A0A3Q7H4V9, 26S proteasome regulatory subunit 6B homolog in Solanum lycopersicum

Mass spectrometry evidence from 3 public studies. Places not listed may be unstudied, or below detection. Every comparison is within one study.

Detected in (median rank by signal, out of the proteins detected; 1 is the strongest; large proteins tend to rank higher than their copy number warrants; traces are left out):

stamen; rank 470 of 2100 (1 study)
leaf; rank 1000 of 2100 (1 study)

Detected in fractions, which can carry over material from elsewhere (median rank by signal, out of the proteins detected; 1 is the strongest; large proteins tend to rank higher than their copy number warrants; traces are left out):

phloem exudate; rank 530 of 1900 (1 study)